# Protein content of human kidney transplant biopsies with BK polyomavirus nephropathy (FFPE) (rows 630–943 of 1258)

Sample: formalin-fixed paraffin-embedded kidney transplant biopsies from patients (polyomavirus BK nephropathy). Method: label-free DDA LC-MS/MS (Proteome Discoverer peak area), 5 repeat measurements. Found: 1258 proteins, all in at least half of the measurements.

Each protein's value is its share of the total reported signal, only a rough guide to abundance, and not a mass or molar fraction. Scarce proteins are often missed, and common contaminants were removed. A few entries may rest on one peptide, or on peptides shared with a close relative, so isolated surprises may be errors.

| gene | accession | share (%) | detected in |
| --- | --- | --- | --- |
| GNPDA2 | Q8TDQ7 | 0.02 | 4/5 |
| IVD | P26440 | 0.02 | 5/5 |
| LPP | Q93052 | 0.02 | 5/5 |
| AP2B1 | P63010 | 0.02 | 5/5 |
| EHD4 | Q9H223 | 0.02 | 5/5 |
| FAHD1 | Q6P587 | 0.019 | 5/5 |
| RPL3 | P39023 | 0.019 | 4/5 |
| PRODH2 | Q9UF12 | 0.019 | 4/5 |
| HOGA1 | Q86XE5 | 0.019 | 5/5 |
| LACTB2 | Q53H82 | 0.019 | 3/5 |
| ATP6V1G1 | O75348 | 0.019 | 5/5 |
| IQGAP1 | P46940 | 0.019 | 5/5 |
| BLVRB | P30043 | 0.019 | 5/5 |
| RBM14 | Q96PK6 | 0.019 | 5/5 |
| ACSS3 | Q9H6R3 | 0.019 | 4/5 |
| DMGDH | Q9UI17 | 0.019 | 4/5 |
| ANXA7 | P20073 | 0.019 | 5/5 |
| COX5B | P10606 | 0.019 | 4/5 |
| PLEC | Q15149 | 0.019 | 5/5 |
| KPNB1 | Q14974 | 0.019 | 5/5 |
| SLC25A24 | Q6NUK1 | 0.019 | 5/5 |
| AKR1B1 | P15121 | 0.019 | 4/5 |
| C11orf54 | Q9H0W9 | 0.018 | 4/5 |
| PABPC1 | P11940 | 0.018 | 5/5 |
| CCT2 | P78371 | 0.018 | 5/5 |
| DHX9 | Q08211 | 0.018 | 5/5 |
| SSBP1 | Q04837 | 0.018 | 5/5 |
| POR | P16435 | 0.018 | 4/5 |
| SELENBP1 | Q13228 | 0.018 | 5/5 |
| PLD3 | Q8IV08 | 0.018 | 3/5 |
| YBX1 | P67809 | 0.018 | 5/5 |
| YBX3 | P16989 | 0.018 | 4/5 |
| APOE | P02649 | 0.018 | 5/5 |
| PHGDH | O43175 | 0.018 | 5/5 |
| TMED10 | P49755 | 0.018 | 5/5 |
| NIPSNAP3A | Q9UFN0 | 0.018 | 4/5 |
| PARK7 | Q99497 | 0.018 | 5/5 |
| RPL38 | P63173 | 0.018 | 5/5 |
| COPA | P53621 | 0.018 | 4/5 |
| GBP1 | P32455 | 0.018 | 3/5 |
| ADD3 | Q9UEY8 | 0.018 | 4/5 |
| FTCD | O95954 | 0.018 | 4/5 |
| LTA4H | P09960 | 0.018 | 5/5 |
| AKR7A3 | O95154 | 0.018 | 4/5 |
| CNN2 | Q99439 | 0.018 | 4/5 |
| MYL12A | P19105 | 0.018 | 5/5 |
| KHK | P50053 | 0.018 | 4/5 |
| PPA2 | Q9H2U2 | 0.017 | 5/5 |
| MTHFD1 | P11586 | 0.017 | 5/5 |
| PIPOX | Q9P0Z9 | 0.017 | 3/5 |
| FABP1 | P07148 | 0.017 | 3/5 |
| PURA | Q00577 | 0.017 | 5/5 |
| PFKM | P08237 | 0.017 | 4/5 |
| G3BP1 | Q13283 | 0.017 | 5/5 |
| EPHX2 | P34913 | 0.017 | 4/5 |
| DNAJB11 | Q9UBS4 | 0.017 | 3/5 |
| GALM | Q96C23 | 0.017 | 4/5 |
| ENPEP | Q07075 | 0.016 | 5/5 |
| IGKV3-20 | P01619 | 0.016 | 5/5 |
| EMC2 | Q15006 | 0.016 | 3/5 |
| SEPTIN9 | Q9UHD8 | 0.016 | 5/5 |
| CHCHD3 | Q9NX63 | 0.016 | 5/5 |
| RSU1 | Q15404 | 0.016 | 4/5 |
| RRAS | P10301 | 0.016 | 5/5 |
| PTPRC | P08575 | 0.016 | 4/5 |
| CAND1 | Q86VP6 | 0.016 | 5/5 |
| ACOT13 | Q9NPJ3 | 0.016 | 4/5 |
| FBL | P22087 | 0.016 | 5/5 |
| HSD11B2 | P80365 | 0.016 | 4/5 |
| TTC38 | Q5R3I4 | 0.016 | 4/5 |
| ACLY | P53396 | 0.016 | 4/5 |
| NUDT21 | O43809 | 0.016 | 5/5 |
| ACOT1 | Q86TX2 | 0.016 | 4/5 |
| RRAS2 | P62070 | 0.016 | 3/5 |
| IGKV2-28 | A0A075B6P5 | 0.015 | 4/5 |
| MACROD1 | Q9BQ69 | 0.015 | 3/5 |
| GSR | P00390 | 0.015 | 5/5 |
| PYGB | P11216 | 0.015 | 4/5 |
| ESD | P10768 | 0.015 | 4/5 |
| PSMB4 | P28070 | 0.015 | 5/5 |
| FABP3 | P05413 | 0.015 | 5/5 |
| NDUFB5 | O43674 | 0.015 | 3/5 |
| TUBAL3 | A6NHL2 | 0.015 | 4/5 |
| RNPEP | Q9H4A4 | 0.015 | 4/5 |
| FUBP3 | Q96I24 | 0.015 | 3/5 |
| PTGDS | P41222 | 0.015 | 5/5 |
| PABPN1 | Q86U42 | 0.015 | 3/5 |
| SAMHD1 | Q9Y3Z3 | 0.015 | 5/5 |
| ALDH3A2 | P51648 | 0.015 | 3/5 |
| GSTM3 | P21266 | 0.015 | 5/5 |
| STOM | P27105 | 0.015 | 5/5 |
| ACAD11 | Q709F0 | 0.015 | 4/5 |
| NIPSNAP2 | O75323 | 0.015 | 4/5 |
| SARNP | P82979 | 0.015 | 4/5 |
| HLA-DPA1 | P20036 | 0.015 | 3/5 |
| PDCD4 | Q53EL6 | 0.015 | 4/5 |
| CORO1C | Q9ULV4 | 0.015 | 3/5 |
| APMAP | Q9HDC9 | 0.015 | 5/5 |
| GCDH | Q92947 | 0.015 | 3/5 |
| AUH | Q13825 | 0.014 | 4/5 |
| NAGK | Q9UJ70 | 0.014 | 5/5 |
| FUS | P35637 | 0.014 | 5/5 |
| HNRNPH3 | P31942 | 0.014 | 5/5 |
| RPL36 | Q9Y3U8 | 0.014 | 3/5 |
| FABP5 | Q01469 | 0.014 | 4/5 |
| HNRNPL | P14866 | 0.014 | 5/5 |
| TECR | Q9NZ01 | 0.014 | 4/5 |
| GNPDA1 | P46926 | 0.014 | 3/5 |
| GLB1 | P16278 | 0.014 | 5/5 |
| CYB5B | O43169 | 0.014 | 5/5 |
| ATP6V1D | Q9Y5K8 | 0.014 | 5/5 |
| ME2 | P23368 | 0.014 | 5/5 |
| CTNNA1 | P35221 | 0.014 | 5/5 |
| LGMN | Q99538 | 0.014 | 5/5 |
| ABHD10 | Q9NUJ1 | 0.014 | 5/5 |
| CAPNS1 | P04632 | 0.014 | 5/5 |
| NDUFA9 | Q16795 | 0.014 | 5/5 |
| SPR | P35270 | 0.014 | 5/5 |
| RHOB | P62745 | 0.014 | 4/5 |
| DPYS | Q14117 | 0.014 | 4/5 |
| TFG | Q92734 | 0.014 | 4/5 |
| SUCLA2 | Q9P2R7 | 0.014 | 3/5 |
| OFD1 | O75665 | 0.014 | 3/5 |
| CKB | P12277 | 0.014 | 5/5 |
| MYO6 | Q9UM54 | 0.014 | 5/5 |
| QDPR | P09417 | 0.014 | 3/5 |
| USP5 | P45974 | 0.013 | 5/5 |
| HP1BP3 | Q5SSJ5 | 0.013 | 5/5 |
| DLAT | P10515 | 0.013 | 4/5 |
| NAPRT | Q6XQN6 | 0.013 | 5/5 |
| U2AF2 | P26368 | 0.013 | 4/5 |
| CST3 | P01034 | 0.013 | 5/5 |
| AP1G1 | O43747 | 0.013 | 4/5 |
| CYRIB | Q9NUQ9 | 0.013 | 4/5 |
| CTSB | P07858 | 0.013 | 5/5 |
| SSR4 | P51571 | 0.013 | 4/5 |
| TMPO | P42167 | 0.013 | 4/5 |
| PPP1CB | P62140 | 0.013 | 5/5 |
| MMUT | P22033 | 0.013 | 4/5 |
| COL6A2 | P12110 | 0.013 | 5/5 |
| RARS1 | P54136 | 0.013 | 5/5 |
| ATP6V0D1 | P61421 | 0.013 | 3/5 |
| CISD1 | Q9NZ45 | 0.013 | 4/5 |
| PDLIM5 | Q96HC4 | 0.013 | 3/5 |
| IGLC6 | P0CF74 | 0.013 | 3/5 |
| LRPPRC | P42704 | 0.013 | 4/5 |
| DDX1 | Q92499 | 0.013 | 5/5 |
| PRTN3 | P24158 | 0.013 | 4/5 |
| RPL5 | P46777 | 0.013 | 5/5 |
| RPL19 | P84098 | 0.013 | 4/5 |
| BPHL | Q86WA6 | 0.013 | 3/5 |
| VPS26A | O75436 | 0.013 | 5/5 |
| GNA14 | O95837 | 0.013 | 5/5 |
| STOML2 | Q9UJZ1 | 0.013 | 5/5 |
| SFXN3 | Q9BWM7 | 0.013 | 4/5 |
| NNT | Q13423 | 0.012 | 4/5 |
| ANXA3 | P12429 | 0.012 | 5/5 |
| KHSRP | Q92945 | 0.012 | 5/5 |
| PSMD14 | O00487 | 0.012 | 3/5 |
| NAP1L1 | P55209 | 0.012 | 4/5 |
| OGDHL | Q9ULD0 | 0.012 | 4/5 |
| CPSF6 | Q16630 | 0.012 | 4/5 |
| IARS2 | Q9NSE4 | 0.012 | 4/5 |
| LAMB1 | P07942 | 0.012 | 4/5 |
| RO60 | P10155 | 0.012 | 4/5 |
| ATP6V1B1 | P15313 | 0.012 | 4/5 |
| AP2A2 | O94973 | 0.012 | 5/5 |
| VAMP3 | Q15836 | 0.012 | 4/5 |
| DHX15 | O43143 | 0.012 | 5/5 |
| GET3 | O43681 | 0.012 | 4/5 |
| SERPING1 | P05155 | 0.012 | 4/5 |
| SRSF2 | Q01130 | 0.012 | 4/5 |
| SCCPDH | Q8NBX0 | 0.012 | 5/5 |
| MAT2A | P31153 | 0.012 | 5/5 |
| PDXK | O00764 | 0.012 | 5/5 |
| PPA1 | Q15181 | 0.012 | 4/5 |
| RPL32 | P62910 | 0.012 | 4/5 |
| PSMD1 | Q99460 | 0.012 | 3/5 |
| OTUB1 | Q96FW1 | 0.012 | 5/5 |
| CPT2 | P23786 | 0.012 | 4/5 |
| SFXN2 | Q96NB2 | 0.012 | 3/5 |
| C4A | P0C0L4 | 0.012 | 5/5 |
| SERPINB9 | P50453 | 0.012 | 4/5 |
| CAVIN1 | Q6NZI2 | 0.012 | 5/5 |
| IPO5 | O00410 | 0.012 | 4/5 |
| HAO2 | Q9NYQ3 | 0.012 | 4/5 |
| ARPC1B | O15143 | 0.012 | 5/5 |
| NDUFA10 | O95299 | 0.012 | 4/5 |
| USP14 | P54578 | 0.012 | 4/5 |
| BBOX1 | O75936 | 0.012 | 3/5 |
| SCARB2 | Q14108 | 0.012 | 4/5 |
| SAMM50 | Q9Y512 | 0.011 | 4/5 |
| PSMA3 | P25788 | 0.011 | 5/5 |
| TOMM70 | O94826 | 0.011 | 3/5 |
| CD14 | P08571 | 0.011 | 3/5 |
| PSAT1 | Q9Y617 | 0.011 | 3/5 |
| CSRP1 | P21291 | 0.011 | 5/5 |
| RUVBL2 | Q9Y230 | 0.011 | 5/5 |
| PTER | Q96BW5 | 0.011 | 4/5 |
| ST13 | P50502 | 0.011 | 4/5 |
| PAH | P00439 | 0.011 | 3/5 |
| MGAM | O43451 | 0.011 | 3/5 |
| DNM2 | P50570 | 0.011 | 4/5 |
| PDLIM1 | O00151 | 0.011 | 5/5 |
| NDUFV2 | P19404 | 0.011 | 4/5 |
| PPP2CB | P62714 | 0.011 | 4/5 |
| PSMC3 | P17980 | 0.011 | 4/5 |
| IGKV3D-11 | A0A0A0MRZ8 | 0.011 | 3/5 |
| ARHGAP1 | Q07960 | 0.011 | 3/5 |
| ARCN1 | P48444 | 0.011 | 4/5 |
| MYL9 | P24844 | 0.011 | 5/5 |
| GLOD4 | Q9HC38 | 0.011 | 4/5 |
| TNFAIP8 | O95379 | 0.011 | 4/5 |
| COPB1 | P53618 | 0.011 | 3/5 |
| BLVRA | P53004 | 0.011 | 5/5 |
| RALA | P11233 | 0.011 | 5/5 |
| LCN2 | P80188 | 0.011 | 3/5 |
| PSMD11 | O00231 | 0.011 | 5/5 |
| GFPT1 | Q06210 | 0.011 | 3/5 |
| QPRT | Q15274 | 0.011 | 4/5 |
| H1-5 | P16401 | 0.011 | 3/5 |
| HSPA4 | P34932 | 0.011 | 5/5 |
| SERBP1 | Q8NC51 | 0.011 | 4/5 |
| CAPN2 | P17655 | 0.011 | 5/5 |
| CSRP2 | Q16527 | 0.011 | 5/5 |
| SMIM24 | O75264 | 0.011 | 3/5 |
| HK1 | P19367 | 0.01 | 4/5 |
| EHD1 | Q9H4M9 | 0.01 | 5/5 |
| LETM1 | O95202 | 0.01 | 4/5 |
| SEPTIN7 | Q16181 | 0.01 | 5/5 |
| CRYM | Q14894 | 0.01 | 4/5 |
| NDUFA6 | P56556 | 0.01 | 5/5 |
| NME3 | Q13232 | 0.01 | 5/5 |
| RPS17 | P08708 | 0.01 | 4/5 |
| PSMD6 | Q15008 | 0.01 | 4/5 |
| AGRN | O00468 | 0.01 | 4/5 |
| ACOX1 | Q15067 | 0.01 | 3/5 |
| KHDRBS1 | Q07666 | 0.01 | 4/5 |
| GSTM1 | P09488 | 0.01 | 5/5 |
| APRT | P07741 | 0.01 | 3/5 |
| NACA4P | Q9BZK3 | 0.01 | 3/5 |
| RPS15 | P62841 | 0.01 | 4/5 |
| GPX1 | P07203 | 0.01 | 5/5 |
| DCN | P07585 | 0.01 | 3/5 |
| SSB | P05455 | 0.01 | 5/5 |
| RPL17 | P18621 | 0.01 | 5/5 |
| BLMH | Q13867 | 0.01 | 4/5 |
| EPB41L3 | Q9Y2J2 | 0.01 | 4/5 |
| OLA1 | Q9NTK5 | 0.01 | 4/5 |
| ASL | P04424 | 0.01 | 3/5 |
| TPD52L2 | O43399 | 0.0099 | 4/5 |
| CA1 | P00915 | 0.0099 | 4/5 |
| HACD3 | Q9P035 | 0.0099 | 4/5 |
| LMNB1 | P20700 | 0.0099 | 4/5 |
| ILK | Q13418 | 0.0099 | 5/5 |
| BCAM | P50895 | 0.0098 | 4/5 |
| CKAP4 | Q07065 | 0.0098 | 4/5 |
| SCRN2 | Q96FV2 | 0.0098 | 3/5 |
| NDRG1 | Q92597 | 0.0098 | 3/5 |
| STIP1 | P31948 | 0.0098 | 3/5 |
| HLA-DQB1 | P01920 | 0.0098 | 3/5 |
| NES | P48681 | 0.0098 | 4/5 |
| SWAP70 | Q9UH65 | 0.0096 | 4/5 |
| FXYD2 | P54710 | 0.0096 | 3/5 |
| HSD17B8 | Q92506 | 0.0096 | 3/5 |
| PLS1 | Q14651 | 0.0096 | 4/5 |
| DIABLO | Q9NR28 | 0.0096 | 3/5 |
| OXCT1 | P55809 | 0.0096 | 4/5 |
| COPB2 | P35606 | 0.0096 | 4/5 |
| SLC5A2 | P31639 | 0.0096 | 3/5 |
| CLIC4 | Q9Y696 | 0.0095 | 4/5 |
| MATR3 | P43243 | 0.0095 | 5/5 |
| ITGB1 | P05556 | 0.0095 | 3/5 |
| FECH | P22830 | 0.0095 | 3/5 |
| NSFL1C | Q9UNZ2 | 0.0094 | 5/5 |
| FN1 | P02751 | 0.0094 | 4/5 |
| NPEPPS | P55786 | 0.0094 | 3/5 |
| STAT3 | P40763 | 0.0094 | 4/5 |
| QARS1 | P47897 | 0.0094 | 3/5 |
| PRPS1 | P60891 | 0.0093 | 4/5 |
| DPT | Q07507 | 0.0093 | 4/5 |
| PICALM | Q13492 | 0.0093 | 4/5 |
| KARS1 | Q15046 | 0.0092 | 4/5 |
| LXN | Q9BS40 | 0.0092 | 3/5 |
| MYO5A | Q9Y4I1 | 0.0092 | 3/5 |
| SRSF10 | O75494 | 0.0092 | 4/5 |
| ACOT9 | Q9Y305 | 0.0092 | 5/5 |
| DDAH1 | O94760 | 0.0092 | 3/5 |
| VARS1 | P26640 | 0.0091 | 4/5 |
| CTSH | P09668 | 0.009 | 5/5 |
| SEPTIN11 | Q9NVA2 | 0.009 | 4/5 |
| ANK3 | Q12955 | 0.009 | 4/5 |
| PAXX | Q9BUH6 | 0.009 | 4/5 |
| HCLS1 | P14317 | 0.009 | 3/5 |
| HINT2 | Q9BX68 | 0.0089 | 5/5 |
| DNPEP | Q9ULA0 | 0.0089 | 5/5 |
| ARL6IP5 | O75915 | 0.0089 | 3/5 |
| PPP1R7 | Q15435 | 0.0088 | 4/5 |
| SLC27A2 | O14975 | 0.0088 | 4/5 |
| HNRNPAB | Q99729 | 0.0088 | 4/5 |
| MLEC | Q14165 | 0.0088 | 4/5 |
| EFHD2 | Q96C19 | 0.0088 | 4/5 |
| SNX5 | Q9Y5X3 | 0.0087 | 3/5 |
| AFG3L2 | Q9Y4W6 | 0.0087 | 4/5 |
| SNX1 | Q13596 | 0.0086 | 4/5 |
| PALLD | Q8WX93 | 0.0086 | 4/5 |
| TMEM205 | Q6UW68 | 0.0086 | 3/5 |
| PRKAR2A | P13861 | 0.0086 | 5/5 |
| AP2S1 | P53680 | 0.0086 | 4/5 |
| PSMD3 | O43242 | 0.0086 | 4/5 |
| AOC3 | Q16853 | 0.0085 | 5/5 |
| PGM5 | Q15124 | 0.0085 | 4/5 |
| FAH | P16930 | 0.0085 | 3/5 |
| AHNAK | Q09666 | 0.0085 | 5/5 |